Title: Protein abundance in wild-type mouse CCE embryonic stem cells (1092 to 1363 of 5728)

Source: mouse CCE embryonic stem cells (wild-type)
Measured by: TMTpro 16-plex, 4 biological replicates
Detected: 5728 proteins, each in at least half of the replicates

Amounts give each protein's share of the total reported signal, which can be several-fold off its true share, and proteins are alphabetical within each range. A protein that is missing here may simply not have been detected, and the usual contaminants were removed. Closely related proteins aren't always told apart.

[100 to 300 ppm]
Acaa2 (3-ketoacyl-CoA thiolase, mitochondrial) [Q8BWT1]; Acat1 (Acetyl-CoA acetyltransferase, mitochondrial) [Q8QZT1]; Acat2 (Acetyl-CoA acetyltransferase, cytosolic) [Q8CAY6]; Acot7 (Cytosolic acyl coenzyme A thioester hydrolase) [Q91V12]; Acp6 (Lysophosphatidic acid phosphatase type 6) [Q8BP40]; Actr1b (Beta-centractin) [Q8R5C5]; Acy1 (Aminoacylase-1) [Q99JW2]; Adk (Adenosine kinase) [P55264]; Afg3l2 (Mitochondrial inner membrane m-AAA protease component AFG3L2) [Q8JZQ2]; Aimp2 (Aminoacyl tRNA synthase complex-interacting multifunctional protein 2) [Q8R010]; Ak4 (Adenylate kinase 4, mitochondrial) [Q9WUR9]; Akr1b8 (Aldose reductase-related protein 2) [P45377]; Aldh4a1 (Delta-1-pyrroline-5-carboxylate dehydrogenase, mitochondrial) [Q8CHT0]; Aldh6a1 (Methylmalonate-semialdehyde/malonate-semialdehyde dehydrogenase [acylating], mitochondrial) [Q9EQ20]; Anp32e (Acidic leucine-rich nuclear phosphoprotein 32 family member E) [P97822]; Anxa7 (Annexin A7) [Q07076]; Ap3b1 (AP-3 complex subunit beta-1) [Q9Z1T1].
Arglu1 (Arginine and glutamate-rich protein 1) [Q3UL36]; Arhgap17 (Rho GTPase-activating protein 17) [Q3UIA2]; Arhgef1 (Rho guanine nucleotide exchange factor 1) [Q61210]; Arhgef2 (Rho guanine nucleotide exchange factor 2) [Q60875]; Bub1b (Mitotic checkpoint serine/threonine-protein kinase BUB1 beta) [Q9Z1S0]; Bysl (Bystin) [O54825]; Cand2 (Cullin-associated NEDD8-dissociated protein 2) [Q6ZQ73]; Carm1 (Histone-arginine methyltransferase CARM1) [Q9WVG6]; Caskin2 (Caskin-2) [Q8VHK1]; Cbx3 (Chromobox protein homolog 3) [P23198]; Ccar1 (Cell division cycle and apoptosis regulator protein 1) [Q8CH18]; Ccar2 (Cell cycle and apoptosis regulator protein 2) [Q8VDP4]; Ccnb1 (G2/mitotic-specific cyclin-B1) [P24860]; Cd9 (CD9 antigen) [P40240]; Cdk13 (Cyclin-dependent kinase 13) [Q69ZA1]; Cdk16 (Cyclin-dependent kinase 16) [Q04735]; Cdk17 (Cyclin-dependent kinase 17) [Q8K0D0].
Cdk5 (Cyclin-dependent kinase 5) [P49615]; Cdk6 (Cyclin-dependent kinase 6) [Q64261]; Cdk9 (Cyclin-dependent kinase 9) [Q99J95]; Chchd3 (MICOS complex subunit Mic19) [Q9CRB9]; Cherp (Calcium homeostasis endoplasmic reticulum protein) [Q8CGZ0]; Chmp1a (Charged multivesicular body protein 1a) [Q921W0]; Chmp2a (Charged multivesicular body protein 2a) [Q9DB34]; Cip2a (Protein CIP2A) [Q8BWY9]; Clpx (ATP-dependent clpX-like chaperone, mitochondrial) [Q9JHS4]; Cnpy2 (Protein canopy homolog 2) [Q9QXT0]; Cops2 (COP9 signalosome complex subunit 2) [P61202]; Cops3 (COP9 signalosome complex subunit 3) [O88543]; Coro1b (Coronin-1B) [Q9WUM3]; Cpsf1 (Cleavage and polyadenylation specificity factor subunit 1) [Q9EPU4]; Cryz (Quinone oxidoreductase) [P47199]; Csrp2 (Cysteine and glycine-rich protein 2) [P97314]; Ctps2 (CTP synthase 2) [P70303].
Ctr9 (RNA polymerase-associated protein CTR9 homolog) [Q62018]; Ctsd (Cathepsin D) [P18242]; Cul3 (Cullin-3) [Q9JLV5]; Dazap1 (DAZ-associated protein 1) [Q9JII5]; Dcakd (Dephospho-CoA kinase domain-containing protein) [Q8BHC4]; Dcps (m7GpppX diphosphatase) [Q9DAR7]; Dctn2 (Dynactin subunit 2) [Q99KJ8]; Ddt (D-dopachrome decarboxylase) [O35215]; Denr (Density-regulated protein) [Q9CQJ6]; Dhrs1 (Dehydrogenase/reductase SDR family member 1) [Q99L04]; Dhx29 (ATP-dependent RNA helicase DHX29) [Q6PGC1]; Dkc1 (H/ACA ribonucleoprotein complex subunit DKC1) [Q9ESX5]; Dlgap5 (Disks large-associated protein 5) [Q8K4R9]; Dnajb11 (DnaJ homolog subfamily B member 11) [Q99KV1]; Dock6 (Dedicator of cytokinesis protein 6) [Q8VDR9]; Dsp (Desmoplakin) [E9Q557]; Dync1li1 (Cytoplasmic dynein 1 light intermediate chain 1) [Q8R1Q8].
Ebna1bp2 (Probable rRNA-processing protein EBP2) [Q9D903]; Eef1e1 (Eukaryotic translation elongation factor 1 epsilon-1) [Q9D1M4]; Ermp1 (Endoplasmic reticulum metallopeptidase 1) [Q3UVK0]; Esf1 (ESF1 homolog) [Q3V1V3]; Esyt1 (Extended synaptotagmin-1) [Q3U7R1]; Ewsr1 (RNA-binding protein EWS) [Q61545]; Fgfr1 (Fibroblast growth factor receptor 1) [P16092]; Fkbp1a (Peptidyl-prolyl cis-trans isomerase FKBP1A) [P26883]; Fkbp8 (Peptidyl-prolyl cis-trans isomerase FKBP8) [O35465]; Ftl1 (Ferritin light chain 1) [P29391]; Ftsj3 (pre-rRNA 2'-O-ribose RNA methyltransferase FTSJ3) [Q9DBE9]; Gabpa (GA-binding protein alpha chain) [Q00422]; Galk1 (Galactokinase) [Q9R0N0]; Gapvd1 (GTPase-activating protein and VPS9 domain-containing protein 1) [Q6PAR5]; Gigyf2 (GRB10-interacting GYF protein 2) [Q6Y7W8]; Gna11 (Guanine nucleotide-binding protein subunit alpha-11) [P21278]; Gnas (Guanine nucleotide-binding protein G(s) subunit alpha isoforms short) [P63094].
Gnb4 (Guanine nucleotide-binding protein subunit beta-4) [P29387]; Gps1 (COP9 signalosome complex subunit 1) [Q99LD4]; Grb2 (Growth factor receptor-bound protein 2) [Q60631]; Grhpr (Glyoxylate reductase/hydroxypyruvate reductase) [Q91Z53]; Gtf2e2 (General transcription factor IIE subunit 2) [Q9D902]; Hadhb (Trifunctional enzyme subunit beta, mitochondrial) [Q99JY0]; Heatr3 (HEAT repeat-containing protein 3) [Q8BQM4]; Hectd1 (E3 ubiquitin-protein ligase HECTD1) [Q69ZR2]; Hirip3 (HIRA-interacting protein 3) [Q8BLH7]; Hmces (Abasic site processing protein HMCES) [Q8R1M0]; Hmox1 (Heme oxygenase 1) [P14901]; Hnrnph2 (Heterogeneous nuclear ribonucleoprotein H2) [P70333]; Hnrnpll (Heterogeneous nuclear ribonucleoprotein L-like) [Q921F4]; Hnrnpul1 (Heterogeneous nuclear ribonucleoprotein U-like protein 1) [Q8VDM6]; Hsd17b12 (Very-long-chain 3-oxoacyl-CoA reductase) [O70503]; Ik (Protein Red) [Q9Z1M8]; Impact (Protein IMPACT) [O55091].
Impdh1 (Inosine-5'-monophosphate dehydrogenase 1) [P50096]; Ipo4 (Importin-4) [Q8VI75]; Itga5 (Integrin alpha-5) [P11688]; Itpk1 (Inositol-tetrakisphosphate 1-kinase) [Q8BYN3]; Ivns1abp (Influenza virus NS1A-binding protein homolog) [Q920Q8]; Kdm1a (Lysine-specific histone demethylase 1A) [Q6ZQ88]; Kif2c (Kinesin-like protein KIF2C) [Q922S8]; Kif4 (Chromosome-associated kinesin KIF4) [P33174]; Kifc1 (Kinesin-like protein KIFC1) [Q9QWT9]; Letm1 (Mitochondrial proton/calcium exchanger protein) [Q9Z2I0]; Lman2 (Vesicular integral-membrane protein VIP36) [Q9DBH5]; Lrrc40 (Leucine-rich repeat-containing protein 40) [Q9CRC8]; Lsg1 (Large subunit GTPase 1 homolog) [Q3UM18]; Lsm4 (U6 snRNA-associated Sm-like protein LSm4) [Q9QXA5]; Lyar (Cell growth-regulating nucleolar protein) [Q08288]; Map1s (Microtubule-associated protein 1S) [Q8C052]; Mcam (Cell surface glycoprotein MUC18) [Q8R2Y2].
Mcmbp (Mini-chromosome maintenance complex-binding protein) [Q8R3C0]; Morf4l1 (Mortality factor 4-like protein 1) [P60762]; Morf4l2 (Mortality factor 4-like protein 2) [Q9R0Q4]; Mrto4 (mRNA turnover protein 4 homolog) [Q9D0I8]; Mta3 (Metastasis-associated protein MTA3) [Q924K8]; Mtap (S-methyl-5'-thioadenosine phosphorylase) [Q9CQ65]; Mtdh (Protein LYRIC) [Q80WJ7]; Mtx1 (Metaxin-1) [P47802]; Myg1 (MYG1 exonuclease) [Q9JK81]; Myh14 (Myosin-14) [Q6URW6]; Myo1c (Unconventional myosin-Ic) [Q9WTI7]; Nae1 (NEDD8-activating enzyme E1 regulatory subunit) [Q8VBW6]; Nampt (Nicotinamide phosphoribosyltransferase) [Q99KQ4]; Nans (N-acetylneuraminate-9-phosphate synthase) [Q99J77]; Nedd4l (E3 ubiquitin-protein ligase NEDD4-like) [Q8CFI0]; Nherf1 (Na(+)/H(+) exchange regulatory cofactor NHE-RF1) [P70441]; Nop56 (Nucleolar protein 56) [Q9D6Z1].
Nploc4 (Nuclear protein localization protein 4 homolog) [P60670]; Nqo1 (NAD(P)H dehydrogenase [quinone] 1) [Q64669]; Nrdc (Nardilysin) [Q8BHG1]; Nudcd1 (NudC domain-containing protein 1) [Q6PIP5]; Nudt21 (Cleavage and polyadenylation specificity factor subunit 5) [Q9CQF3]; Nup160 (Nuclear pore complex protein Nup160) [Q9Z0W3]; Nup188 (Nucleoporin NUP188) [Q6ZQH8]; Nvl (Nuclear valosin-containing protein-like) [Q9DBY8]; Oat (Ornithine aminotransferase, mitochondrial) [P29758]; Opa1 (Dynamin-like GTPase OPA1, mitochondrial) [P58281]; Osgep (tRNA N6-adenosine threonylcarbamoyltransferase) [Q8BWU5]; Pafah1b1 (Platelet-activating factor acetylhydrolase IB subunit beta) [P63005]; Pdlim1 (PDZ and LIM domain protein 1) [O70400]; Pelp1 (Proline-, glutamic acid- and leucine-rich protein 1) [Q9DBD5]; Pepd (Xaa-Pro dipeptidase) [Q11136]; Pes1 (Pescadillo homolog) [Q9EQ61]; Pgls (6-phosphogluconolactonase) [Q9CQ60].
Pgm2 (Phosphopentomutase) [Q7TSV4]; Pgm3 (Phosphoacetylglucosamine mutase) [Q9CYR6]; Phf5a (PHD finger-like domain-containing protein 5A) [P83870]; Pitpna (Phosphatidylinositol transfer protein alpha isoform) [P53810]; Plk1 (Serine/threonine-protein kinase PLK1) [Q07832]; Pnpt1 (Polyribonucleotide nucleotidyltransferase 1, mitochondrial) [Q8K1R3]; Ppp1r7 (Protein phosphatase 1 regulatory subunit 7) [Q3UM45]; Ppp2r1b (Serine/threonine-protein phosphatase 2A 65 kDa regulatory subunit A beta isoform) [Q7TNP2]; Pqbp1 (Polyglutamine-binding protein 1) [Q91VJ5]; Prpf31 (U4/U6 small nuclear ribonucleoprotein Prp31) [Q8CCF0]; Prpf40a (Pre-mRNA-processing factor 40 homolog A) [Q9R1C7]; Prpsap1 (Phosphoribosyl pyrophosphate synthase-associated protein 1) [Q9D0M1]; Prune1 (Exopolyphosphatase PRUNE1) [Q8BIW1]; Psme1 (Proteasome activator complex subunit 1) [P97371]; Psmg1 (Proteasome assembly chaperone 1) [Q9JK23]; Ptbp3 (Polypyrimidine tract-binding protein 3) [Q8BHD7]; Ptcd3 (Small ribosomal subunit protein mS39) [Q14C51].
Ptgr1 (Prostaglandin reductase 1) [Q91YR9]; Pum1 (Pumilio homolog 1) [Q80U78]; Pycr1 (Pyrroline-5-carboxylate reductase 1, mitochondrial) [Q922W5]; Rab18 (Ras-related protein Rab-18) [P35293]; Rab2a (Ras-related protein Rab-2A) [P53994]; Rab5a (Ras-related protein Rab-5A) [Q9CQD1]; Rabggta (Geranylgeranyl transferase type-2 subunit alpha) [Q9JHK4]; Rap1b (Ras-related protein Rap-1b) [Q99JI6]; Rbm27 (RNA-binding protein 27) [Q5SFM8]; Rbm3 (RNA-binding protein 3) [O89086]; Rbm8a (RNA-binding protein 8A) [Q9CWZ3]; Rcc1 (Regulator of chromosome condensation) [Q8VE37]; Rcn1 (Reticulocalbin-1) [Q05186]; Rfc4 (Replication factor C subunit 4) [Q99J62]; Rnmt (mRNA cap guanine-N(7) methyltransferase) [Q9D0L8]; Scrib (Protein scribble homolog) [Q80U72]; Sdhb (Succinate dehydrogenase [ubiquinone] iron-sulfur subunit, mitochondrial) [Q9CQA3].
Sec13 (Protein SEC13 homolog) [Q9D1M0]; Sec23b (Protein transport protein Sec23B) [Q9D662]; Sec61b (Protein transport protein Sec61 subunit beta) [Q9CQS8]; Septin2 (Septin-2) [P42208]; Septin8 (Septin-8) [Q8CHH9]; Serpinb6 (Serpin B6) [Q60854]; Sfr1 (Swi5-dependent recombination DNA repair protein 1 homolog) [Q8BP27]; Sfxn1 (Sideroflexin-1) [Q99JR1]; Sh3gl2 (Endophilin-A1) [Q62420]; Sin3a (Paired amphipathic helix protein Sin3a) [Q60520]; Sirt1 (NAD-dependent protein deacetylase sirtuin-1) [Q923E4]; Slc25a11 (Mitochondrial 2-oxoglutarate/malate carrier protein) [Q9CR62]; Slc2a1 (Solute carrier family 2, facilitated glucose transporter member 1) [P17809]; Slk (STE20-like serine/threonine-protein kinase) [O54988]; Smap (Small acidic protein) [Q9R0P4]; Smarcd1 (SWI/SNF-related matrix-associated actin-dependent regulator of chromatin subfamily D member 1) [Q61466]; Smchd1 (Structural maintenance of chromosomes flexible hinge domain-containing protein 1) [Q6P5D8].
Smpd4 (Sphingomyelin phosphodiesterase 4) [Q6ZPR5]; Snrpd1 (Small nuclear ribonucleoprotein Sm D1) [P62315]; Snrpg (Small nuclear ribonucleoprotein G) [P62309]; Snw1 (SNW domain-containing protein 1) [Q9CSN1]; Snx18 (Sorting nexin-18) [Q91ZR2]; Snx3 (Sorting nexin-3) [O70492]; Srpk1 (SRSF protein kinase 1) [O70551]; Stt3b (Dolichyl-diphosphooligosaccharide--protein glycosyltransferase subunit STT3B) [Q3TDQ1]; Suclg1 (Succinate--CoA ligase [ADP/GDP-forming] subunit alpha, mitochondrial) [Q9WUM5]; Supt6h (Transcription elongation factor SPT6) [Q62383]; Tacc3 (Transforming acidic coiled-coil-containing protein 3) [Q9JJ11]; Tbca (Tubulin-specific chaperone A) [P48428]; Tex10 (Testis-expressed protein 10) [Q3URQ0]; Thoc2 (THO complex subunit 2) [B1AZI6]; Thumpd1 (THUMP domain-containing protein 1) [Q99J36]; Thumpd3 (tRNA (guanine(6)-N(2))-methyltransferase THUMP3) [P97770]; Timm44 (Mitochondrial import inner membrane translocase subunit TIM44) [O35857].
Tiprl (TIP41-like protein) [Q8BH58]; Tm9sf2 (Transmembrane 9 superfamily member 2) [P58021]; Tm9sf4 (Transmembrane 9 superfamily member 4) [Q8BH24]; Tmed4 (Transmembrane emp24 domain-containing protein 4) [Q8R1V4]; Tmod3 (Tropomodulin-3) [Q9JHJ0]; Tnks1bp1 (182 kDa tankyrase-1-binding protein) [P58871]; Tnpo3 (Transportin-3) [Q6P2B1]; Tomm5 (Mitochondrial import receptor subunit TOM5 homolog) [B1AXP6]; Trim33 (E3 ubiquitin-protein ligase TRIM33) [Q99PP7]; Trim71 (E3 ubiquitin-protein ligase TRIM71) [Q1PSW8]; Tsfm (Elongation factor Ts, mitochondrial) [Q9CZR8]; Tyms (Thymidylate synthase) [P07607]; Uba3 (NEDD8-activating enzyme E1 catalytic subunit) [Q8C878]; Ube2l3 (Ubiquitin-conjugating enzyme E2 L3) [P68037]; Ube2o ((E3-independent) E2 ubiquitin-conjugating enzyme UBE2O) [Q6ZPJ3]; Ube2z (Ubiquitin-conjugating enzyme E2 Z) [Q3UE37]; Ube3a (Ubiquitin-protein ligase E3A) [O08759].
Ubfd1 (Ubiquitin domain-containing protein UBFD1) [Q78JW9]; Ubr5 (E3 ubiquitin-protein ligase UBR5) [Q80TP3]; Ubxn1 (UBX domain-containing protein 1) [Q922Y1]; Uck2 (Uridine-cytidine kinase 2) [Q99PM9]; Ugdh (UDP-glucose 6-dehydrogenase) [O70475]; Unc45a (Protein unc-45 homolog A) [Q99KD5]; Uqcrfs1 (Cytochrome b-c1 complex subunit Rieske, mitochondrial) [Q9CR68]; Usp10 (Ubiquitin carboxyl-terminal hydrolase 10) [P52479]; Usp4 (Ubiquitin carboxyl-terminal hydrolase 4) [P35123]; Vapb (Vesicle-associated membrane protein-associated protein B) [Q9QY76]; Vps4b (Vacuolar protein sorting-associated protein 4B) [P46467]; Washc5 (WASH complex subunit 5) [Q8C2E7]; Wdr12 (Ribosome biogenesis protein WDR12) [Q9JJA4]; Wdr82 (WD repeat-containing protein 82) [Q8BFQ4]; Xpo6 (Exportin-6) [Q924Z6]; Yars2 (Tyrosine--tRNA ligase, mitochondrial) [Q8BYL4]; Zc3h18 (Zinc finger CCCH domain-containing protein 18) [Q0P678].
Zfr (Zinc finger RNA-binding protein) [O88532]; Zwint (Outer kinetochore KNL1 complex subunit ZWINT) [Q9CQU5].

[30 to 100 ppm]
Banf1 (Barrier-to-autointegration factor) [O54962]; Dnm1 (Dynamin-1) [P39053]; Hexim1 (Protein HEXIM1) [Q8R409]; Hmga1 (High mobility group protein HMG-I/HMG-Y) [P17095]; Kpna1 (Importin subunit alpha-5) [Q60960]; Pnn (Pinin) [O35691]; Poldip2 (Polymerase delta-interacting protein 2) [Q91VA6]; Prkar1a (cAMP-dependent protein kinase type I-alpha regulatory subunit) [Q9DBC7]; Slc7a3 (Cationic amino acid transporter 3) [P70423]; Stoml2 (Stomatin-like protein 2, mitochondrial) [Q99JB2]; Trnt1 (CCA tRNA nucleotidyltransferase 1, mitochondrial) [Q8K1J6]; Usp48 (Ubiquitin carboxyl-terminal hydrolase 48) [Q3V0C5].
Vat1 (Synaptic vesicle membrane protein VAT-1 homolog) [Q62465]; Zdbf2 (DBF4-type zinc finger-containing protein 2 homolog) [Q5SS00]; Zranb2 (Zinc finger Ran-binding domain-containing protein 2) [Q9R020].